Oryza sativa Photosystem II D2 protein (psbD)

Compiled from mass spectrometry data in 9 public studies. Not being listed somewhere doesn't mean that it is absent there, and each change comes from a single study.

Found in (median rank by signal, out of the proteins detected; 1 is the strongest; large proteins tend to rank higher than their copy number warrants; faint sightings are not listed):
* shoot; no. 50 of 4300 (1 study)
* shoot (Oryza sativa with Rhizoctonia solani); no. 59 of 4300 (1 study)
* leaf; no. 150 of 6800 (6 studies, 12 to 1600)
* seedling; no. 540 of 4200 (1 study)
* leaf (Oryza sativa with Schizotetranychus oryzae); no. 340 of 510 (1 study)
* seed; no. 3500 of 6000 (1 study)

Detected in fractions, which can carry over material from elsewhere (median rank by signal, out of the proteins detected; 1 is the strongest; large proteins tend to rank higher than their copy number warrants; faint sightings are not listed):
* chloroplasts, membranes; no. 16 of 440 (1 study)
* shoot, extracellular vesicles (Oryza sativa with Rhizoctonia solani); no. 70 of 3300 (1 study)
* shoot, extracellular vesicles; no. 90 of 3900 (1 study)

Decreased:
* leaves of greenhouse-grown Oryza sativa cv. Nipponbare plants; Schizotetranychus oryzae infestation vs control: 2.6-fold (n=3)

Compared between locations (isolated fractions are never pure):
* Oryza sativa; seed vs leaf: 67-fold lower (n=3)